Mus musculus Tnik – Traf2 and NCK-interacting protein kinase

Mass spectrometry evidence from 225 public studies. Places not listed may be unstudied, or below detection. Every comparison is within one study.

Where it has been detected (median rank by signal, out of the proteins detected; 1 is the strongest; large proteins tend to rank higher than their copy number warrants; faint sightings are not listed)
thalamus; #750 of 8800 (1 study)
spinal cord stem cell cultures; #770 of 7700 (1 study)
hippocampal neurons; #1000 of 8000 (1 study)
cortical neurons (Mus musculus with West Nile virus); #800 of 4800 (1 study)
mixed forebrain culture; #670 of 3300 (1 study)
nucleus accumbens; #920 of 5400 (1 study)
dentate gyrus; #970 of 4700 (1 study)
frontal cortex; #1200 of 5400 (2 studies, 860 to 1500)
olfactory bulb; #1200 of 5200 (2 studies, 890 to 1400)
cortico-hippocampal neurons; #990 of 3800 (1 study)
cerebral cortex; #1200 of 5000 (13 studies, middle half 940 to 1500)
MIN6 cells; #1600 of 8300 (1 study)
hippocampal slice culture; #750 of 1800 (1 study)
striatum; #1300 of 5400 (8 studies, middle half 1100 to 1600)
primary neurons; #1800 of 9200 (1 study)
corpus callosum; #1400 of 5100 (2 studies, 870 to 1900)
cortical neurons; #1500 of 5200 (8 studies, middle half 910 to 2000)
hypothalamus; #1700 of 6000 (5 studies, 1300 to 2800)
prefrontal cortex; #1600 of 5600 (4 studies, 1300 to 2200)
T-cell blasts; #1400 of 4100 (1 study)
induced regulatory T cells; #1400 of 3800 (1 study)
embryonic cerebral cortex; #1800 of 6200 (2 studies, 1700 to 2000)
hippocampus; #1600 of 4500 (35 studies, middle half 1300 to 2100)
brain; #1700 of 5000 (40 studies, middle half 1200 to 2400)
naive CD8+ T cells; #1700 of 4700 (2 studies, 1400 to 2000)
cultured hippocampal neurons; #1700 of 4400 (1 study)
blood basophils; #1600 of 3700 (1 study)
cortex; #1700 of 4200 (1 study)
heart left ventricle; #2000 of 5100 (1 study)
jejunum; #2400 of 7600 (2 studies, 1400 to 3400)
forebrain excitatory neurons; #1900 of 4700 (1 study)
cerebellum; #2200 of 6000 (7 studies, 830 to 3700)
naive CD4+ T cells; #1900 of 4500 (1 study)
brainstem; #2200 of 5000 (2 studies, 1400 to 3000)
midbrain; #2300 of 5100 (1 study)
mast cells; #2600 of 6600 (1 study)
activated CD4+ T cells; #2300 of 4800 (1 study)
spleen T cells; #1900 of 3300 (1 study)
astrocytes; #2900 of 6800 (2 studies, 2000 to 3800)
natural killer cells; #2400 of 4600 (1 study)
skeletal muscle; #2800 of 6100 (2 studies, 2100 to 3600)
ventral tegmental area; #2100 of 3200 (1 study)
quadriceps muscle; #2100 of 3100 (1 study)
neural stem cells; #3000 of 6500 (2 studies, 2100 to 3800)
NIH-3T3 cells; #2800 of 5700 (1 study)
liver sinusoidal endothelial cells; #3000 of 6500 (1 study)
spinal cord; #2200 of 3300 (3 studies, 1800 to 3100)
diaphragm; #3000 of 6100 (1 study)
microglia; #3300 of 7400 (1 study)
lung; #3200 of 6300 (5 studies, 2500 to 5700)
intestine; #3200 of 6200 (2 studies, 2500 to 3900)
dentate gyrus granule cell layer; #2500 of 3700 (1 study)
retina; #3300 of 6100 (5 studies, 2600 to 3900)
CD4+ T cells; #3600 of 7100 (6 studies, 2700 to 5400)
CD8+ T cells; #3600 of 7100 (5 studies, 2000 to 4800)
testis; #3800 of 7800 (4 studies, 2800 to 4800)
embryo head; #3900 of 7400 (1 study)
spinal cord neural stem cells; #3400 of 5400 (1 study)
Th2 cells; #3900 of 7200 (2 studies, 3400 to 4500)
forebrain; #4100 of 7600 (1 study)
cardiomyocytes; #3600 of 5800 (2 studies, 3100 to 4100)
heart; #3700 of 5900 (1 study)
neocortex; #3600 of 5100 (1 study)
small intestine; #4200 of 6900 (1 study)
pancreatic islets; #4700 of 8500 (2 studies, 3600 to 5800)
T cells; #4400 of 7400 (1 study)
cytotoxic T cells; #4200 of 6400 (4 studies, 2700 to 4600)
spleen; #5000 of 8300 (3 studies, 3100 to 5400)
spinal cord macrophages; #5100 of 8400 (1 study)
dorsal root ganglion; #5400 of 8800 (2 studies, 4700 to 6100)
blood progenitor cells; #5700 of 8300 (1 study)

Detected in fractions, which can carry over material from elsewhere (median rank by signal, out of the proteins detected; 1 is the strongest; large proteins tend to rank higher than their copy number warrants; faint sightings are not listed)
cerebral cortex, synaptoneurosomes; #360 of 8600 (1 study)
T-cell blasts, T-cell immunological synaptosomes; #400 of 3300 (1 study)
T-cell blasts, exosomes; #490 of 3100 (1 study)
blood plasma, extracellular vesicles; #370 of 1500 (1 study)
cytotoxic T cells, extracellular vesicles; #420 of 1500 (1 study)
brain, synaptoneurosomes; #740 of 4300 (1 study)
frontal cortex, synaptosomes; #630 of 3000 (1 study)
striatum synaptosomes, synaptosomes; #700 of 2500 (1 study)
cerebral cortex, synaptosomes; #1300 of 8100 (1 study)
striatum, synaptosomes; #1300 of 7800 (1 study)
brain, membranes; #1000 of 3900 (3 studies, 740 to 1300)
synaptosomes; #880 of 3000 (1 study)
hippocampus, synaptosomes; #1400 of 6600 (2 studies, 1300 to 1500)
hippocampus, cytosol; #1500 of 7800 (1 study)
cerebral cortex, cytosol; #1600 of 8200 (1 study)
cortical neuron neurites, neurites; #1300 of 4500 (1 study)

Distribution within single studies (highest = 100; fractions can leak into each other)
brain 100, kidney 17, liver 15
brain 100, liver 36, kidney 35
brain 100, small intestine 26, lung 19, spleen 17, down to stomach 13
dorsal spinal cord 100, dorsal root ganglion 40, sciatic nerve 32
olfactory bulb 100, frontal cortex 97, hippocampus 97, septum 83, down to cerebellum 49
fractions of 4T1 cells: blebbisomes 100, small extracellular vesicles 83, motile vesicles 26, 2800 g pellet 13, down to large extracellular vesicles 13

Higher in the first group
Fa2h knockout vs wild type, at 13 months of age — myelin purified from brains of mice — 1.9x (n=3)
FOXK1 overexpression vs empty vector, both activated with CD3/CD28 for 48 h — primary CD4+ T cells from mice transduced with a Foxk1 vector vs primary CD4+ T cells from mice transduced with an empty vector — 1.8x (n=4)
wild-type C. rodentium-attached cells (6 dpi) vs uninfected — EpCAM+ colonic epithelial cells sorted from distal colon of C57BL/6 mice — 1.4x (n=3)
spared nerve injury vs sham, 7 days after surgery — L3-5 dorsal root ganglia of 4-week-old male mice — 1.6x (n=6)
spared nerve injury vs sham, 7 days after surgery — L3-5 dorsal root ganglia of 12-week-old female mice — 1.6x (n=6)
spared nerve injury vs sham, 7 days after surgery — L3-5 dorsal root ganglia of 12-week-old male mice — 1.6x (n=6)
spared nerve injury vs sham, 10 days after surgery — L3-5 dorsal root ganglia of 4-week-old male mice — 1.6x (n=6); this study has 5 more such comparisons
old (24 months) vs young (3 months) — whole lung of C57BL/6 mice — quantified only in old (n=4)
E15.5 vs E14 — neocortex lysate of CD-1 mice — 2.6x (n=3)
spared nerve injury vs sham surgery, 7 days after — sciatic nerve of 4-week-old female mice — 1.6x (n=6)
spared nerve injury vs sham surgery, 14 days after — sciatic nerve of 4-week-old female mice — 2.3x (n=5)
spared nerve injury vs sham surgery, 7 days after — sciatic nerve of 4-week-old male mice — 1.7x (n=6)
spared nerve injury vs sham surgery, 14 days after — sciatic nerve of 4-week-old male mice — 2.2x (n=6)
4 weeks vs 1 week of age — spleen of C57BL/6J mice — 2.8x (n=10)
hypoxia vs normoxia, wild type — murine T cells — 1.7x (n=4)

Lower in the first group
GATA-2 -77 enhancer mutant vs wild type — FACS-sorted blood progenitor cells from mice — 1.7x (n=3)
Compound 27 Elovl1 inhibitor (5 days) vs vehicle — cytoplasmic fraction of bone marrow cells from INR leukemic mice co-cultured with bone marrow endothelial cells — 2.1x (n=3)
CD3/CD28 activation for 48 h vs non-stimulated, empty vector — primary CD4+ T cells from mice transduced with an empty vector — 2x (n=4)
CD3/CD28 stimulation for 48 h vs not stimulated, Foxk1 knockout — CD8+ T cells from wild-type mice — 1.5x (n=4)
oxaliplatin (50 uM, 48 h) vs vehicle — cultured dorsal root ganglion explants of adult wild-type mice — 1.7x (n=4)
Slc6a6 (TauT) knockout vs wild type — Lin-negative leukemia stem cells sorted from spleens of leukemic mice — 1.5x (n=5)
bleomycin-induced fibrosis at day 28 vs healthy day 0 — lung tissue of mice — 1.8x (n=4)

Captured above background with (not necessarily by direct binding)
Nex-TurboID vs wild type without TurboID — streptavidin pull-downs of biotinylated proteins from brain of adult mice — 2.4x (n=3)
PSD95 turboID vs cytosolic turboID — streptavidin pull-downs of biotinylated proteins from mouse cortical neurons — 2.2x (n=2)
PSD95 turboID vs no turboID — streptavidin pull-downs of biotinylated proteins from mouse cortical neurons — 4.5x (n=2)
Myc-BirA*-TRIM9 deltaRING pull-down vs Myc-BirA* alone — streptavidin pull-downs of biotinylated proteins from cultured mouse embryonic cortical neurons — 2.6x (n=2)
Myc-BirA*-TRIM67 deltaRING pull-down vs Myc-BirA* alone — streptavidin pull-downs of biotinylated proteins from cultured mouse embryonic cortical neurons — 4.6x (n=2)
PSD95 intrabody-TurboID vs control TurboID, wild-type mice, 1 month — biotinylated proteins captured from hippocampal CA1 pyramidal neurons of mice — 3.1x (n=4)
PSD95 intrabody-TurboID vs control TurboID, AppNL-G-F mice, 1 month — biotinylated proteins captured from hippocampal CA1 pyramidal neurons of mice — 3.4x (n=4)
PSD95 intrabody-TurboID vs control TurboID, wild-type mice, 6 months — biotinylated proteins captured from hippocampal CA1 pyramidal neurons of mice — 3.4x (n=4)
PSD95 intrabody-TurboID vs control TurboID, AppNL-G-F mice, 6 months — biotinylated proteins captured from hippocampal CA1 pyramidal neurons of mice — 3.1x (n=4); this study has 2 more such comparisons
PSD-targeted TurboID vs no TurboID — streptavidin pull-downs from somatosensory cortex of Tlx3-Cre mice (layer 5 IT neurons) — 6.4x (n=2)
PSD-targeted TurboID vs cytoplasmic TurboID — streptavidin pull-downs from somatosensory cortex of Tlx3-Cre mice (layer 5 IT neurons) — 2.3x (n=3)
PSD-targeted TurboID vs no TurboID — streptavidin pull-downs from somatosensory cortex of Sim1-Cre mice (layer 5 PT neurons) — 4.9x (n=2)
PSD-targeted TurboID vs cytoplasmic TurboID — streptavidin pull-downs from somatosensory cortex of Sim1-Cre mice (layer 5 PT neurons) — 2x (n=3)

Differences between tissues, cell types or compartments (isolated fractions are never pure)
MoVes vs small EVs — extracellular vesicles from mouse 4T1 breast cancer cells — 2.8x lower (n=3)
cerebellum vs hippocampus, males — Mus musculus synaptic membranes — 1.8x lower (n=4)
cerebellum vs frontal cortex — Mus musculus — 2x lower (n=8)
dorsal spinal cord vs dorsal root ganglia — Mus musculus — 2.5x higher (n=6)
kidney vs brain — Mus musculus — 5.8x lower (n=2)
kidney vs brain — Mus musculus — 2.9x lower (n=2)
kidney vs liver, ZT10 — Mus musculus nuclear extract — 3.3x higher (n=3)
liver vs brain — Mus musculus — 6.6x lower (n=2)
liver vs brain — Mus musculus — 2.8x lower (n=2)
lung vs liver, ZT7 — Mus musculus nuclear extract — 6.2x higher (n=3)
lung vs liver, ZT10 — Mus musculus nuclear extract — 3.4x higher (n=3)
TIS vs parental cell lysate — Mus musculus T-cell blasts — 8.8x higher (n=3)
exosomes vs parental cell lysate — Mus musculus T-cell blasts — 9.8x higher (n=3)
TIS vs parental cell lysate — Mus musculus T-cell blasts — 6.4x higher (n=3)
exosomes vs parental cell lysate — Mus musculus T-cell blasts — 13x higher (n=3)

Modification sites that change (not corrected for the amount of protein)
S512 phosphorylation (P83510): pilocarpine-induced status epilepticus vs mock treatment, both 4 h after, diazepam given to both — hippocampus of adult male C57BL/6N mice — 1.5x lower (n=4)
S519 phosphorylation (P83510): TrkC D240A;D242A knock-in vs wild type — cortex of 4-6 week-old mice — 1.3x higher (n=4)
S519 phosphorylation (P83510): high KCl (56 mM, 5 min) vs low KCl (5.6 mM, 5 min) — cultured hippocampal neurons from mouse embryos (DIV21) — 1.8x lower (n=4)
S519 phosphorylation (P83510): TrkC D240A;D242A knock-in vs wild type — hippocampus of 4-week-old mice — 1.6x higher (n=4)
S611 phosphorylation (P83510): 32 °C vs 37 °C, both in 350 mOsm/l medium — quiescent primary lung fibroblasts from mice, grown to confluence in culture — 1.4x higher (n=2)
S649 and/or S651 phosphorylation (P83510): 72 h of epiblast-like cell induction vs untreated — mouse embryonic stem cells (E14TG2a) differentiated towards epiblast-like cells — 3.7x lower (n=4)
S651 phosphorylation (P83510): cisplatin (5 µM, 4 h) vs untreated — mouse embryonic stem cells grown in SILAC medium — 10x higher (n=6)
S651 phosphorylation (P83510): high KCl (56 mM, 5 min) vs low KCl (5.6 mM, 5 min) — cultured hippocampal neurons from mouse embryos (DIV21) — 1.3x lower (n=4)
S651 phosphorylation (P83510): 32 °C vs 37 °C, both in 350 mOsm/l medium — quiescent primary lung fibroblasts from mice, grown to confluence in culture — 1.5x higher (n=2)
S672 phosphorylation (P83510): TrkC D240A;D242A knock-in vs wild type — cortex of 4-6 week-old mice — 1.4x higher (n=4)
S672+S678 phosphorylation (P83510): TrkC D240A;D242A knock-in vs wild type — cortex of 4-6 week-old mice — 1.3x higher (n=4)
S735 phosphorylation (P83510): pilocarpine-induced status epilepticus vs mock treatment, both 4 h after, diazepam given to both — hippocampus of adult male C57BL/6N mice — 1.4x lower (n=4)
S740 phosphorylation (P83510): P301S (PS19) tauopathy model vs wild type — brain (anterior left hemisphere) of mice — 1.6x lower (n=4)
S740 phosphorylation (P83510): 32 °C vs 37 °C, both in 350 mOsm/l medium — quiescent primary lung fibroblasts from mice, grown to confluence in culture — 1.3x higher (n=2)
S740 phosphorylation (P83510): norepinephrine (30 min) vs untreated — isolated pancreatic islets of mice — 1.4x higher (n=3)
S769 phosphorylation (UID14669): 0.1 Gy X-rays vs unirradiated, 0.5 h after irradiation — mouse IB10 embryonic stem cells — 1.6x lower (n=6)